Os01g0534900 – Os01g0534900 protein, Oryza sativa

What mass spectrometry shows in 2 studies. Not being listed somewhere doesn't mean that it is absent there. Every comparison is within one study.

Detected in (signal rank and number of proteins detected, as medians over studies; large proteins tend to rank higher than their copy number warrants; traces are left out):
- shoot (Oryza sativa with Rhizoctonia solani): no. 1300 of 4300 (1 study)
- shoot: no. 1400 of 4300 (1 study)
- seed: no. 2600 of 6000 (1 study)

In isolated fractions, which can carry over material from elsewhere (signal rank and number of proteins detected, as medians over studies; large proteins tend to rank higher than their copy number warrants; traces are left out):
- shoot, extracellular vesicles: no. 390 of 3900 (1 study)
- shoot, extracellular vesicles (Oryza sativa with Rhizoctonia solani): no. 480 of 3300 (1 study)